Sbsn, Suprabasin, Mus musculus [Q8CIT9]

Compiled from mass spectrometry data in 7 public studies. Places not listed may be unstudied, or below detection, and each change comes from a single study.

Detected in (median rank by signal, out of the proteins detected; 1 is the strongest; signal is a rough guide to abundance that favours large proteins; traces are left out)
  back skin	rank 72 of 3600 (1 study)
  ear dermis	rank 160 of 2000 (1 study)
  forepaw	rank 230 of 3500 (1 study)
  skin	rank 230 of 2700 (3 studies, 120 to 410)
  saliva	rank 230 of 2700 (1 study)

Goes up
  back skin of adult mice | cligosiban vs vehicle gel, both with imiquimod | 1.6× (n=6)
  back skin of adult mice | anti-IL-17RA antibody vs vehicle gel, both with imiquimod | 1.6× (n=6)